**NDUFA2 NADH dehydrogenase [ubiquinone] 1 alpha subcomplex subunit 2 in Chlorocebus sabaeus [A0A0D9RJU5]**

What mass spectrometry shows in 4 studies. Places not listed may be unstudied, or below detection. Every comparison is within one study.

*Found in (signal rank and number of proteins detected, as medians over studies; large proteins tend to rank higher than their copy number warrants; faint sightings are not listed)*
- COS-7 cells | rank 680 of 7900 (1 study)
- Vero E6 cells | rank 740 of 5100 (2 studies, 240 to 1200)
- Vero E6 cells (Chlorocebus sabaeus with Severe acute respiratory syndrome coronavirus 2) | rank 1300 of 4400 (3 studies, 440 to 1900)